# URA6, UMP-CMP kinase 3, Oryza sativa

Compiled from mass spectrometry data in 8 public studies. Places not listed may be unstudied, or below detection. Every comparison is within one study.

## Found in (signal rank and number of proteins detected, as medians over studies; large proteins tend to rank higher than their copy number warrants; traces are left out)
shoot (Oryza sativa with Rhizoctonia solani) [no. 890 of 4300 (1 study)]
shoot [no. 930 of 4300 (1 study)]
leaf [no. 1400 of 6200 (5 studies, 560 to 3400)]
leaf (Oryza sativa with Magnaporthe oryzae) [no. 990 of 2300 (1 study)]
anther [no. 870 of 1700 (1 study)]
seedling [no. 2500 of 4200 (1 study)]
seed [no. 3700 of 6000 (1 study)]